## TG 14:0_36:2

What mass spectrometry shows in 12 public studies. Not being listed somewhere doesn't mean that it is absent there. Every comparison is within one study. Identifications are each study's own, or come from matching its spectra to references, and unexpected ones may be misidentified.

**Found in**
• blood plasma (Homo sapiens)  3 studies
• blood serum (Bos taurus)  1 study
• melanoma xenograft tumor (Homo sapiens with Mus musculus)  1 study
• blood serum (Homo sapiens)  1 study
• umbilical cord blood plasma (Homo sapiens)  1 study
• MCF-7 cells (Homo sapiens)  1 study
• T-47D cells (Homo sapiens)  1 study
• A549 cells (Homo sapiens)  1 study
• bone marrow-derived macrophages (Mus musculus)  1 study
• blood plasma (Mus musculus)  1 study
• liver (Mus musculus)  1 study
• white adipose tissue (Myotis lucifugus)  1 study

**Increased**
• plasma of mice bearing A375 human melanoma xenografts; long-chain triglyceride ketogenic diet vs control diet: 2x (n=11)
• plasma of mice bearing WM3000 human melanoma xenografts; long-chain triglyceride ketogenic diet vs control diet: 3x (n=12)
• plasma of mice bearing WM3000 human melanoma xenografts; LCT-MCT ketogenic diet vs control diet: 2.5x (n=12)
• plasma of mice bearing WM47 human melanoma xenografts; long-chain triglyceride ketogenic diet vs control diet: 3.7x (n=7)
• bone marrow-derived macrophages from male C57BL/6J mice; acetylated LDL preload vs untreated: 14x (n=4)
• bone marrow-derived macrophages from male C57BL/6J mice; TLR2 ligand (48 h) vs untreated: 4.1x (n=4)
• bone marrow-derived macrophages from male C57BL/6J mice; TLR3 ligand (48 h) vs untreated: 30x (n=4)
• bone marrow-derived macrophages from male C57BL/6J mice; TLR4 ligand (48 h) vs untreated: 74x (n=4); this study has 7 more such comparisons
• bone marrow-derived macrophages differentiated in culture from C57BL/6J mice; TLR3 ligand (24 h) vs untreated: 2x (n=4)
• bone marrow-derived macrophages differentiated in culture from C57BL/6J mice; TLR4 ligand (24 h) vs untreated: 1.6x (n=4)
• bone marrow-derived macrophages differentiated in culture from C57BL/6J mice; TLR2 ligand (48 h) vs untreated: 5.1x (n=4)
• bone marrow-derived macrophages differentiated in culture from C57BL/6J mice; TLR3 ligand (48 h) vs untreated: 16x (n=4); this study has 3 more such comparisons
• bone marrow-derived macrophages from C57BL/6J mice; TLR2 ligand (48 h) vs untreated, wild type: 6.6x (n=4)
• bone marrow-derived macrophages from C57BL/6J mice; TLR3 ligand (48 h) vs untreated, wild type: 10x (n=3)
• bone marrow-derived macrophages from C57BL/6J mice; TLR4 ligand (48 h) vs untreated, wild type: 18x (n=4)
• bone marrow-derived macrophages from C57BL/6J mice; TLR2 ligand (48 h) vs untreated, TRIF knockout: 5.3x (n=4); this study has 2 more such comparisons
• bone marrow-derived macrophages from C57BL/6J mice; TLR2 ligand (48 h) vs untreated: 5.9x (n=4)
• bone marrow-derived macrophages from C57BL/6J mice; TLR3 ligand (48 h) vs untreated: 33x (n=4)
• bone marrow-derived macrophages from C57BL/6J mice; TLR4 ligand (48 h) vs untreated: 24x (n=4)
• bone marrow-derived macrophages from C57BL/6J mice; TLR7 ligand (48 h) vs untreated: 25x (n=4); this study has 2 more such comparisons
• bone marrow-derived macrophages from C57BL/6J mice, wild-type; interferon-beta vs untreated: 1.6x (n=4)
• bone marrow-derived macrophages from C57BL/6J mice, wild-type; interferon-gamma vs untreated: 2.9x (n=4)
• bone marrow-derived macrophages from C57BL/6J mice, wild-type; TLR3 ligand vs untreated: 8.5x (n=4)
• bone marrow-derived macrophages from C57BL/6J mice, wild-type; TLR4 ligand vs untreated: 7.9x (n=4); this study has 4 more such comparisons
• liver of adult male mice; chronic 10% CCl4 vs olive oil control: 3.1x (n=6)
• human MCF-7 breast cancer cells; giredestrant plus palbociclib (7 days) vs DMSO: 1.8x (n=4)

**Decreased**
• human MCF-7 breast cancer cells; giredestrant (14 days) vs DMSO: 1.6x (n=4)
• human T-47D breast cancer cells; giredestrant (1 nM, 7 days) vs DMSO: 1.9x (n=4)
• human T-47D breast cancer cells; palbociclib (200 nM, 7 days) vs DMSO: 1.5x (n=4)
• human T-47D breast cancer cells; giredestrant plus palbociclib (7 days) vs DMSO: 3x (n=4)